**PE O-18:1_20:3**

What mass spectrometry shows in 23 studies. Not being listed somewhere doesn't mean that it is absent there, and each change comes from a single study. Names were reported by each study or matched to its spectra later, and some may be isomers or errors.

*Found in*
- blood plasma (Homo sapiens); 3 studies
- blood plasma (Canis lupus familiaris); 1 study
- skeletal muscle (Danio rerio); 1 study
- whole body (Haemonchus contortus); 1 study
- tongue (Homo sapiens); 1 study
- A549 cells (Homo sapiens); 1 study
- A549 cells (Homo sapiens with Rickettsia parkeri); 1 study
- HCT116 spheroids (Homo sapiens); 1 study
- HT-29 spheroids (Homo sapiens); 1 study
- subcutaneous adipocytes (Homo sapiens); 1 study
- RCC4 cells (Homo sapiens); 1 study
- dorsolateral prefrontal cortex (Homo sapiens); 1 study
- brain (Mesocricetus auratus); 1 study
- adrenal gland (Mus musculus); 1 study
- brain (Mus musculus); 1 study
- brown adipose tissue (Mus musculus); 1 study
- ear skin (Mus musculus); 1 study
- eye (Mus musculus); 1 study
- kidney (Mus musculus); 1 study
- small intestine (Mus musculus); 1 study
- testis (Mus musculus); 1 study
- white adipose tissue (Mus musculus); 1 study
- retina (Mus musculus); 1 study
- lung (Mus musculus); 1 study
- lung (Mus musculus with Mycobacterium tuberculosis); 1 study
- liver (Mus musculus); 1 study
- bone marrow myeloid cells (Mus musculus); 1 study
- CD8+ T cells (Mus musculus); 1 study
- mPDAC1 cells (Mus musculus); 1 study
- pancreatic cancer cells (Mus musculus); 1 study
- blood plasma (Rattus norvegicus); 1 study
- optic chiasm (Xenopus laevis); 1 study

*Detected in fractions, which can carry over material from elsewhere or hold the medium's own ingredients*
- skeletal muscle, mitochondria (Mus musculus); 1 study

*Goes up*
- adrenal gland of 8-10 week old male C57BL/6J mice | Fads2 knockout vs wild type | 6x (n=3)
- blood plasma of rats fed a high-fat diet vs blood plasma of rats fed a low-fat control diet | high-fat diet vs low-fat control diet, before meal | 2.2x (n=10)
- blood plasma of rats fed a high-fat diet vs blood plasma of rats fed a low-fat control diet | high-fat diet vs low-fat control diet, after meal | 2.4x (n=10)
- activated OT-I CD8+ T cells from mice expanded in culture | phosphoethanolamine (1 day) vs control medium | 3.9x (n=5)
- activated OT-I CD8+ T cells from mice expanded in culture | phosphoethanolamine (3 days) vs control medium | 4.5x (n=5)
- activated OT-I CD8+ T cells from mice expanded in culture | phosphoethanolamine (5 days) vs control medium | 5.1x (n=5)
- ear skin of 8-10 week old male C57BL/6J mice | Fads2 knockout vs wild type | 2.8x (n=3)
- kidney of 8-10 week old male C57BL/6J mice | Fads2 knockout vs wild type | 3.6x (n=3)
- KrasG12D; Trp53-null mouse pancreatic ductal adenocarcinoma cells (mPDAC1) cultured in RPMI-1640 | lipid-depleted vs lipid-replete serum, in RPMI | 2.5x (n=3)
- KrasG12D; Trp53-null mouse pancreatic ductal adenocarcinoma cells (mPDAC1) cultured in TIFM | lipid-depleted vs lipid-replete serum, in TIFM | 2.6x (n=3)
- small intestine of 8-10 week old male C57BL/6J mice | Fads2 knockout vs wild type | 6.3x (n=3)

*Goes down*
- blood plasma of fasted adult Beagle dogs in the tetracosactide study | tetracosactide (25 weeks) vs before treatment | 2.3x (n=6)
- brain of 8-10 week old male C57BL/6J mice | Fads2 knockout vs wild type | 1.9x (n=3)